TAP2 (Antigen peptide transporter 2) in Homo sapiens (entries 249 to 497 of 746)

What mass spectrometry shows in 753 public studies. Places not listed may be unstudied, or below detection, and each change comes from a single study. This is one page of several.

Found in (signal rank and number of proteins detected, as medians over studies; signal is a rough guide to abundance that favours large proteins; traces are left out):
• Panc-1 cells: rank 2600 of 7200 (4 studies, 1900 to 3400)
• MOLT-4 cells: rank 2300 of 5600 (2 studies, 2200 to 2400)
• H1299 cells: rank 2600 of 7300 (3 studies, 2500 to 3100)
• jejunal enteroids: rank 2500 of 6700 (1 study)
• SK-HEP-1 cells: rank 1900 of 3600 (1 study)
• pancreatic stroma: rank 2300 of 5300 (1 study)
• T-ALL cells: rank 2100 of 4800 (2 studies, 1200 to 3100)
• DLD-1 cells: rank 2500 of 6600 (5 studies, 910 to 3300)
• fibroblasts (Homo sapiens with Human betaherpesvirus 5): rank 2600 of 6900 (1 study)
• pancreatic cancer cells: rank 2500 of 6300 (3 studies, 1400 to 2900)
• N/TERT keratinocytes: rank 2100 of 4700 (1 study)
• NCI-H1568 cells: rank 2700 of 7200 (1 study)
• PL-21 cells: rank 2400 of 5700 (1 study)
• fibroblasts (Homo sapiens with Murine respirovirus): rank 2700 of 7300 (1 study)
• thyroid gland: rank 2000 of 4100 (2 studies, 2000 to 2100)
• microglia: rank 2700 of 7200 (1 study)
• low-grade serous ovarian cancer cells: rank 1900 of 3400 (1 study)
• HCC1937 cells: rank 2000 of 4100 (1 study)
• MEG-01 cells: rank 2700 of 7300 (2 studies, 730 to 4700)
• T47D cells: rank 2400 of 5600 (5 studies, 2000 to 3700)
• cytotrophoblast progenitor cells: rank 1700 of 2900 (1 study)
• vertebra bone marrow: rank 2400 of 5400 (1 study)
• JHOC-5 cells: rank 2700 of 6900 (2 studies, 2600 to 2800)
• spleen: rank 1800 of 3200 (1 study)
• DU145 cells: rank 2600 of 6200 (2 studies, 2500 to 2600)
• leukemic stem/progenitor cells: rank 2900 of 7800 (1 study)
• Hs 766T cells: rank 1700 of 2700 (1 study)
• U251 cells: rank 2700 of 6600 (2 studies, 2600 to 2700)
• subcutaneous adipose tissue: rank 1600 of 2200 (1 study)
• SNU-C5 cells (Homo sapiens with Escherichia coli): rank 3100 of 9100 (1 study)
• A549-ACE2 cells (Homo sapiens with Severe acute respiratory syndrome-related coronavirus): rank 2500 of 5700 (1 study)
• synovial membrane: rank 2800 of 7000 (1 study)
• monocytes: rank 1800 of 2900 (4 studies, 870 to 2600)
• U1 cells (Homo sapiens with Human immunodeficiency virus 1): rank 2700 of 6400 (1 study)
• occipital artery: rank 2200 of 4200 (1 study)
• OVCAR-3 cells: rank 3100 of 8700 (2 studies, 1600 to 4600)
• prostate cancer organoids: rank 2800 of 7100 (1 study)
• hepatocytes: rank 2400 of 5200 (2 studies, 2200 to 2600)
• H1944 cells: rank 1700 of 2700 (1 study)
• CuFi-5 cells: rank 2000 of 3700 (1 study)
• ovarian clear cell carcinoma cells: rank 2600 of 6100 (1 study)
• lymphoma cell lines: rank 3200 of 9100 (1 study)
• urothelial tumoroids: rank 2100 of 3800 (1 study)
• HLE-B3 cells: rank 2300 of 4600 (1 study)
• SW480 cells: rank 2900 of 7400 (6 studies, 1200 to 5100)
• THP-1 cells (Homo sapiens with Semliki Forest virus): rank 2400 of 4900 (1 study)
• skin organoid epidermis: rank 2900 of 7100 (1 study)
• colon submucosa/wall: rank 1900 of 3000 (1 study)
• HaCaT cells: rank 2600 of 5800 (5 studies, 1100 to 3100)
• thoracic aorta: rank 2800 of 6800 (1 study)
• LNCaP cells: rank 2500 of 5300 (2 studies, 1700 to 3300)
• myocardium: rank 1800 of 2800 (1 study)
• RCC4 cells: rank 2800 of 6300 (1 study)
• LM3 cells: rank 2500 of 5300 (1 study)
• gingival fibroblasts (Homo sapiens with Human alphaherpesvirus 1): rank 2500 of 5200 (1 study)
• differentiated neural progenitor cells: rank 2700 of 5900 (1 study)
• SU-DIPGXIII cells: rank 1800 of 2600 (1 study)
• iPSC-derived microglia: rank 2400 of 4800 (4 studies, 1400 to 3900)
• SK-OV-3 cells: rank 2300 of 4400 (4 studies, 1800 to 3200)
• H4 cells: rank 2500 of 5100 (1 study)
• SNU-C5 cells: rank 3100 of 8000 (1 study)
• PC-3 cells: rank 2900 of 6900 (5 studies, 860 to 4100)
• MCF10A cells: rank 3000 of 7300 (4 studies, 2400 to 3700)
• HaCaT cells (Homo sapiens with Human alphaherpesvirus 1): rank 2700 of 5800 (1 study)
• SK-MEL-147 cells: rank 3200 of 8000 (1 study)
• skin fibroblasts: rank 2300 of 4300 (6 studies, 1600 to 2500)
• SCC13 cells: rank 2300 of 4400 (1 study)
• AMO-1 cells: rank 2600 of 5300 (1 study)
• U937 cells: rank 2700 of 5800 (5 studies, 2400 to 3100)
• OCI-AML3 cells: rank 2600 of 5200 (2 studies, 1500 to 3600)
• TT cells: rank 3200 of 8100 (1 study)
• lung microvascular endothelial cells: rank 2400 of 4600 (1 study)
• SUM159PT cells: rank 2700 of 5600 (5 studies, 1900 to 3700)
• giant cell tumor of bone cells: rank 3000 of 7000 (1 study)
• Caco-2 cells: rank 3100 of 7400 (1 study)
• aortic valve: rank 2200 of 3800 (1 study)
• cervical squamous cell carcinoma cells: rank 2900 of 6300 (1 study)
• amniotic fluid cells: rank 1900 of 2700 (1 study)
• TEX cells: rank 3000 of 6800 (1 study)
• BT-20 cells: rank 2800 of 6000 (2 studies, 2700 to 2900)
• foreskin fibroblasts: rank 3100 of 7200 (1 study)
• HFFF-TERT fibroblasts (Homo sapiens with Human betaherpesvirus 5): rank 3000 of 7000 (2 studies, 2900 to 3200)
• SF188 cells: rank 1900 of 2800 (1 study)
• MFM223 and MDA-MB-231 cells: rank 3000 of 6900 (1 study)
• RC-K8 cells: rank 3200 of 7800 (1 study)
• stratum corneum: rank 2200 of 3500 (1 study)
• colon organoids: rank 2700 of 5400 (2 studies, 1900 to 3500)
• bronchial epithelial cells (Homo sapiens with Severe acute respiratory syndrome-related coronavirus): rank 2700 of 5400 (1 study)
• KMS-34 cells: rank 2500 of 4700 (1 study)
• umbilical vein endothelial cells: rank 2900 of 6200 (2 studies, 2500 to 3300)
• dermal fibroblasts: rank 2800 of 5800 (7 studies, 1800 to 3300)
• RS4;11 cells: rank 2800 of 5800 (1 study)
• OCI-AML5 cells: rank 2800 of 5900 (1 study)
• exocrine pancreas: rank 2800 of 5800 (2 studies, 2400 to 3200)
• A549 cells (Homo sapiens with Influenza A virus): rank 3500 of 8800 (2 studies, 3300 to 3700)
• bronchial epithelial cells (Homo sapiens with Severe acute respiratory syndrome coronavirus 2): rank 2700 of 5400 (1 study)
• low-density neutrophils: rank 2100 of 3200 (1 study)
• liver: rank 2600 of 4900 (13 studies, middle half 2400 to 2900)
• NB4 cells: rank 2600 of 4900 (2 studies, 1600 to 3600)
• urothelial tumor cells: rank 2300 of 3700 (1 study)
• colorectal cancer organoids: rank 3000 of 6300 (2 studies, 2400 to 3600)
• C-28/I2 cells: rank 2300 of 3800 (1 study)
• HT-29 cells: rank 3600 of 9100 (3 studies, 1400 to 5900)
• paraganglioma: rank 2200 of 3500 (1 study)
• HMC3 cells: rank 3400 of 8100 (2 studies, 2700 to 4000)
• pelvis: rank 2800 of 5400 (1 study)
• cancer-associated fibroblasts: rank 3100 of 6700 (2 studies, 2400 to 3800)
• HT-1080 cells: rank 3500 of 8500 (2 studies, 3300 to 3600)
• RD cells: rank 3300 of 7700 (2 studies, 3100 to 3500)
• U2OS cells: rank 3200 of 7000 (10 studies, middle half 2400 to 4300)
• A549-ACE2 cells (Homo sapiens with Severe acute respiratory syndrome coronavirus 2): rank 2900 of 6000 (2 studies, 2600 to 3300)
• A549 cells: rank 3200 of 7100 (18 studies, middle half 2700 to 4000)
• pelvis bone marrow: rank 2800 of 5500 (1 study)
• patient-derived glioblastoma cells: rank 2400 of 4100 (1 study)
• pancreatic islets: rank 2900 of 5800 (2 studies, 2400 to 3400)
• A549 cells (Homo sapiens with Human adenovirus C serotype 5): rank 2800 of 5600 (1 study)
• SK-MEL-2 cells: rank 3100 of 6600 (1 study)
• 2-cell embryo: rank 3000 of 6100 (1 study)
• vertebra: rank 2900 of 5700 (1 study)
• MD55A3 cells: rank 3400 of 7700 (1 study)
• DKFZ-BT40 cells: rank 2900 of 5600 (1 study)
• pancreas: rank 3000 of 6300 (2 studies, 2500 to 3600)
• HUVEC: rank 3300 of 7500 (4 studies, 2300 to 4700)
• Jurkat cells: rank 3300 of 7500 (9 studies, middle half 3000 to 3900)
• brain: rank 2900 of 5700 (2 studies, 2900 to 3000)
• HepG2 cells: rank 3400 of 7700 (13 studies, middle half 2900 to 3900)
• germinal vesicle oocytes: rank 3000 of 6000 (1 study)
• skull: rank 2800 of 5100 (1 study)
• CaOV3 cells: rank 2800 of 5000 (1 study)
• intracellular in epithelial cells (Pseudomonas aeruginosa with Homo sapiens): rank 2600 of 4200 (1 study)
• KM12L4a cells: rank 3000 of 5600 (1 study)
• HPNE cells: rank 2800 of 4900 (1 study)
• LM2 cells: rank 3400 of 7400 (1 study)
• Ewing sarcoma cells: rank 3400 of 7300 (1 study)
• transplanted colon organoids: rank 2700 of 4700 (1 study)
• SH-SY5Y cells: rank 3800 of 9000 (2 studies, 3600 to 4000)
• synovial fibroblasts: rank 3100 of 6000 (1 study)
• MOLM-13 cells: rank 3100 of 5800 (3 studies, 2300 to 4100)
• pancreatic cancer cell lines: rank 2400 of 3500 (1 study)
• A549-ACE2 cells: rank 3100 of 6000 (2 studies, 2800 to 3500)
• SW620 cells: rank 3500 of 7300 (2 studies, 1900 to 5000)
• dermal microvascular endothelial cells: rank 3300 of 6700 (2 studies, 2800 to 3800)
• AML cells: rank 3100 of 6000 (3 studies, 2200 to 3300)
• endothelial colony forming cells: rank 3700 of 8300 (1 study)
• HPAF-II cells: rank 2500 of 3800 (2 studies, 1900 to 3200)
• SK-MEL-28 cells: rank 4200 of 11000 (1 study)
• HAP1 cells: rank 3600 of 7800 (2 studies, 2600 to 4700)
• peripheral blood leukocytes: rank 2600 of 4100 (1 study)
• MIA PaCa-2 cells: rank 3300 of 6500 (4 studies, 3000 to 4200)
• blood outgrowth endothelial cells: rank 3800 of 8300 (1 study)
• Huh7 cells: rank 3500 of 7300 (6 studies, 2000 to 7300)
• RKO cells: rank 3200 of 6100 (6 studies, 2200 to 3900)
• brain microvascular endothelial cells: rank 2800 of 4500 (4 studies, 2200 to 3100)
• interventricular septum: rank 3100 of 5400 (1 study)
• ARPE-19 cells: rank 3400 of 6600 (2 studies, 2000 to 4900)
• 22Rv1 cells: rank 3200 of 5900 (2 studies, 2800 to 3700)
• AGS cells: rank 3100 of 5300 (3 studies, 3000 to 4200)
• EBC-1 cells: rank 3500 of 7100 (1 study)
• A-498 cells: rank 3600 of 7400 (1 study)
• AC16 cells: rank 3400 of 6500 (2 studies, 2700 to 4100)
• A549-hACE2 cells (Homo sapiens with Severe acute respiratory syndrome coronavirus 2): rank 3500 of 6700 (1 study)
• anterior lens capsule: rank 3200 of 5500 (1 study)
• Flp-In T-REx 293 cells: rank 3900 of 8300 (1 study)
• IMR-90 cells: rank 3700 of 7500 (1 study)
• GP2d cells: rank 3400 of 6200 (1 study)
• OCI-AML2 cells: rank 3100 of 5200 (2 studies, 2900 to 3300)
• intestinal organoid monolayers (Homo sapiens with microbial community): rank 3400 of 6300 (1 study)
• NCI-H292 cells: rank 3300 of 6000 (1 study)
• OECM-1 cells: rank 3500 of 6700 (1 study)
• liver endothelial cells: rank 4000 of 8400 (1 study)
• temporal artery: rank 2800 of 4200 (1 study)
• OVCAR-8 cells: rank 3500 of 6300 (2 studies, 2800 to 4200)
• MCF7 cells: rank 3800 of 7700 (10 studies, middle half 2900 to 4500)
• DAOY cells: rank 3400 of 5900 (2 studies, 3000 to 3700)
• SKOV3-IP1 cells: rank 3500 of 6300 (1 study)
• cardiac endothelial cells: rank 4000 of 8400 (1 study)
• ML-2 cells: rank 3300 of 5800 (1 study)
• HFFF2 cells (Homo sapiens with Human betaherpesvirus 5): rank 3600 of 6800 (1 study)
• HFFF-TERT fibroblasts: rank 3700 of 6900 (2 studies, 3500 to 3800)
• KBM-7 cells: rank 3900 of 7500 (1 study)
• bone marrow mesenchymal stromal cells: rank 3400 of 5800 (1 study)
• 293T cells: rank 3900 of 7600 (1 study)
• 293T cells (Homo sapiens with Severe acute respiratory syndrome coronavirus 2): rank 3900 of 7600 (1 study)
• SIG-M5 cells: rank 3400 of 5800 (1 study)
• A549-hACE2 cells: rank 3700 of 6700 (1 study)
• SK-N-SH cells (Homo sapiens with Severe acute respiratory syndrome coronavirus 2): rank 3100 of 4600 (1 study)
• HFFF-TERT fibroblasts (Homo sapiens with Vaccinia virus): rank 3800 of 6900 (2 studies, 3600 to 3900)
• MV4-11 cells: rank 3800 of 7000 (4 studies, 3600 to 4200)
• SEM cells: rank 4100 of 8100 (1 study)
• A549 cells (Homo sapiens with Influenza B virus): rank 3400 of 5300 (1 study)
• mammary xenograft tumor (Homo sapiens with Mus musculus): rank 4200 of 8300 (1 study)
• kidney endothelial cells: rank 4300 of 8500 (1 study)
• kidney cortex: rank 3700 of 6200 (1 study)
• LPS141 cells: rank 3800 of 6600 (1 study)
• aortic endothelial cells: rank 3700 of 6100 (2 studies, 2500 to 4900)
• lung endothelial cells: rank 4300 of 8500 (1 study)
• NCI-H660 cells: rank 4600 of 9500 (1 study)
• HFFF2 cells: rank 3800 of 6700 (1 study)
• iPSC-derived macrophages: rank 4000 of 7200 (2 studies, 2700 to 5300)
• primary hepatocytes: rank 3500 of 5400 (2 studies, 3300 to 3600)
• KM12 cells: rank 3500 of 5500 (2 studies, 2500 to 4600)
• HEK293 Flp-In cells: rank 4400 of 8400 (1 study)
• A2780 cells: rank 3700 of 6100 (2 studies, 2500 to 4900)
• hTERT RPE-1 cells: rank 4200 of 7800 (2 studies, 3500 to 5000)
• renal proximal tubular epithelial cells (Homo sapiens with BK polyomavirus): rank 4200 of 7500 (1 study)
• HCT116 cells: rank 4000 of 6700 (13 studies, middle half 3800 to 4400)
• HEK293T cells: rank 4100 of 7100 (7 studies, 3700 to 7000)
• A375 cells: rank 4100 of 7000 (6 studies, 3000 to 4600)
• PLB-985 cells: rank 3700 of 5900 (1 study)
• fibroblasts (Homo sapiens with human cytomegalovirus): rank 4000 of 6600 (1 study)
• retinal pigment epithelium: rank 4100 of 7100 (1 study)
• HEK293 cells: rank 4200 of 7200 (17 studies, middle half 2800 to 4500)
• HUVEC-CS cells: rank 3800 of 5900 (1 study)
• renal proximal tubular epithelial cells: rank 4300 of 7500 (1 study)
• induced pluripotent stem cells: rank 4700 of 8700 (4 studies, 2100 to 6500)
• cerebral cortex: rank 3900 of 6100 (2 studies, 3800 to 4000)
• urothelial cells: rank 4400 of 7500 (1 study)
• sperm: rank 4200 of 6800 (2 studies, 3500 to 4800)
• WM239A cells: rank 4300 of 7200 (1 study)
• U-87 MG cells: rank 4400 of 7400 (3 studies, 1100 to 4400)
• HCCLM3 cells: rank 3900 of 5800 (1 study)
• urothelial cells (Homo sapiens with BK polyomavirus): rank 4500 of 7500 (1 study)
• iPSC-derived endothelial cells: rank 4300 of 6700 (1 study)
• midbrain organoids: rank 4100 of 6300 (1 study)
• T-REx-293 cells: rank 5000 of 8900 (1 study)
• cancer cell lines: rank 4400 of 6900 (2 studies, 4000 to 4800)
• cultured adipocytes: rank 4100 of 6000 (1 study)
• medulloblastoma: rank 4800 of 8200 (1 study)
• embryoid bodies: rank 5200 of 9500 (1 study)
• medulloblastoma tumor: rank 4900 of 8300 (1 study)
• brain endothelial cells: rank 5000 of 8500 (1 study)
• K562 cells: rank 4800 of 7900 (4 studies, 2800 to 5700)
• TIG-3 cells: rank 4500 of 6700 (1 study)
• SK-N-BE(2) cells: rank 4900 of 7600 (1 study)
• Huh7 cells (Homo sapiens with Severe acute respiratory syndrome coronavirus 2): rank 5000 of 7600 (1 study)
• BLM cells: rank 5100 of 7700 (1 study)
• prefrontal cortex: rank 5600 of 8500 (1 study)
• iPSC-derived retinal pigment epithelium: rank 5300 of 7600 (1 study)
• MEL202 R625G-DEG cells: rank 5500 of 7900 (1 study)
• 1321N1 cells: rank 6400 of 11000 (1 study)
• embryonic stem cells: rank 6100 of 9300 (2 studies, 5900 to 6400)
• iPSC-derived cardiomyocytes: rank 7100 of 11000 (1 study)

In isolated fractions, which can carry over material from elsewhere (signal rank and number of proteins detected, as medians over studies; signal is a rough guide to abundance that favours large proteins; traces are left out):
• PNT2 cells, membranes: rank 320 of 3000 (1 study)
• HT-1197 cells, amyloid fraction: rank 240 of 1500 (1 study)
• myeloma cell lines, cell surface: rank 190 of 850 (1 study)
• cerebral cortex, microvessels: rank 600 of 6100 (1 study)
• myeloma plasma cells, cell surface: rank 360 of 2000 (1 study)
• glioblastoma cells, mitochondria-associated membranes: rank 690 of 7500 (1 study)
• pancreatic cancer cell lines, nucleus: rank 450 of 2800 (1 study)